## IFIT1 – interferon-induced protein with tetratricopeptide repeats 1 in Sus scrofa

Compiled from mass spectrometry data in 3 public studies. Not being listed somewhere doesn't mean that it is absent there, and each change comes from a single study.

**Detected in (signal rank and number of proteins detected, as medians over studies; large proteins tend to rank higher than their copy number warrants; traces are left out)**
- jejunum: no. 1400 of 3500 (1 study)
- stomach fundus: no. 1200 of 2400 (1 study)
- lung lower lobe: no. 1500 of 3200 (1 study)
- duodenum: no. 1700 of 3500 (1 study)
- lung upper lobe: no. 1800 of 2900 (1 study)
- right atrium: no. 2500 of 5200 (1 study)
- stomach pylorus: no. 1900 of 3000 (1 study)
- left atrium: no. 2600 of 5200 (1 study)
- left ventricle: no. 2800 of 5000 (1 study)
- right ventricle: no. 2800 of 5000 (1 study)

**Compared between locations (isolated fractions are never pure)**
- gastrointestinal mucus of adult pig; jejunum vs proximal colon: 1.3× higher (n=3)